## Rattus norvegicus Atad2b – ATPase family, AAA domain containing 2B

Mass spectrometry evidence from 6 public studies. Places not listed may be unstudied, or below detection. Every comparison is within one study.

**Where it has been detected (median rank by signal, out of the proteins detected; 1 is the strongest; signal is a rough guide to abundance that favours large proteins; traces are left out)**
- INS-1E cells — no. 2200 of 10000 (1 study)
- R28 cells — no. 2100 of 4200 (1 study)
- cortical neurons — no. 2800 of 4700 (1 study)
- heart primordium — no. 3700 of 7200 (1 study)
- primitive heart tube — no. 3700 of 7100 (1 study)
- NR8383 cells — no. 3900 of 6000 (1 study)
- bone marrow mesenchymal stromal cells — no. 4500 of 7300 (1 study)

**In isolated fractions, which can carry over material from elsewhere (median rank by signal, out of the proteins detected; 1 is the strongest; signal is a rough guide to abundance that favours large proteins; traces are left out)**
- INS-1E cells, nucleus — no. 480 of 9300 (1 study)
- INS-1E cells, membranes — no. 2000 of 9300 (1 study)

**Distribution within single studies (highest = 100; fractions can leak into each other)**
- fractions of INS-1E cells: nucleus 100, whole 9, membranes 7

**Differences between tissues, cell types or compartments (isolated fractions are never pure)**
- nucleus vs total lysate, in Rattus norvegicus INS-1E cells: 11-fold higher (n=3)